**Arabidopsis thaliana F2N1.39-01, Chitinase domain-containing protein 1**

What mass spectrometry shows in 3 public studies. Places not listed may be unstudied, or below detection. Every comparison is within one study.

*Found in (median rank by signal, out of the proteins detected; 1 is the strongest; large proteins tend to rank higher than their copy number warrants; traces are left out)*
- seed — no. 2500 of 7800 (1 study)
- whole plant — no. 3700 of 10000 (1 study)

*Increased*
- seeds of Arabidopsis thaliana accession Cvi-0 vs seeds of Arabidopsis thaliana accession Col-0 | Cvi-0 vs Col-0, imbibed seeds, monosomal fraction | 2.9× (n=3)

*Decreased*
- seeds of Arabidopsis thaliana accession Col-0 | imbibed (48 h) vs after-ripened seeds, monosomal fraction | 5.3× (n=3)